Mycolicibacterium smegmatis MSMEG_0639, Oligopeptide transport ATP-binding protein AppF

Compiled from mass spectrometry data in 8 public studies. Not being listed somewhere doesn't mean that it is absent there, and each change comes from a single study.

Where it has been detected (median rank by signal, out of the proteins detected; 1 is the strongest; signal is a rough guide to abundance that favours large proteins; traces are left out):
cultured cells  rank 560 of 2800 (7 studies, 130 to 940)

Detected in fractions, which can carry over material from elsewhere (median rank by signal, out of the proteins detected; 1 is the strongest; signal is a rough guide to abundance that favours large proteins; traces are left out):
cultured cells, ribosomes  rank 160 of 3100 (1 study)
cultured cells, soluble fraction  rank 440 of 1600 (1 study)